== UROS, uroporphyrinogen III synthase in Equus caballus ==

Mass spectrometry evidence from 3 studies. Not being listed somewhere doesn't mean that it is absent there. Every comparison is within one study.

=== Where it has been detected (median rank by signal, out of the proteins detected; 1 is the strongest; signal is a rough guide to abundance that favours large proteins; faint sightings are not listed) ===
- left atrium: no. 1700 of 3800 (2 studies, 930 to 2400)
- left ventricle: no. 1900 of 3600 (2 studies, 920 to 2800)
- right atrium: no. 1900 of 3900 (2 studies, 1200 to 2700)
- right ventricle: no. 2600 of 4600 (1 study)
- myofibroblasts: no. 2200 of 3200 (1 study)